== Phosphorylated adapter RNA export protein (PHAX) in Gallus gallus ==

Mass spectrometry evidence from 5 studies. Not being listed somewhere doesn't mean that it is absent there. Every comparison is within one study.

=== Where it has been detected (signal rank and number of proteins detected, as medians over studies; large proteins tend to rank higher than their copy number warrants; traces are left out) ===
bursa of Fabricius (Gallus gallus with Reticuloendotheliosis virus) [#2100 of 5600 (1 study)]
DT40 cells [#3100 of 6100 (1 study)]
midbrain [#3500 of 5800 (1 study)]
brain [#4300 of 6300 (1 study)]

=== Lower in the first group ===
chondrogenic micromass cultures from chicken embryonic limb bud chondroprogenitor cells; day 15 vs day 1 of chondrogenic culture: 2.4x (n=3)
chondrogenic micromass cultures from chicken embryonic limb bud chondroprogenitor cells; day 6 vs day 1 of chondrogenic culture: 1.6x (n=3)